# CgPICR_012165, Acetoacetyl-CoA synthetase, Cricetulus griseus [G3I132]

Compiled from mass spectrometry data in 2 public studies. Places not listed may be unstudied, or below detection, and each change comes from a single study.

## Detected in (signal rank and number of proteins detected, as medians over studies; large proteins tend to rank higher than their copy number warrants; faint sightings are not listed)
CHO cells  no. 360 of 1100 (1 study)
V79 cells  no. 690 of 2200 (1 study)

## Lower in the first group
CHO DP-12 cells in fed-batch suspension culture, day 8 | concentrated feed (hyperosmolality) vs control medium addition, day 8 | 1.8× (n=4)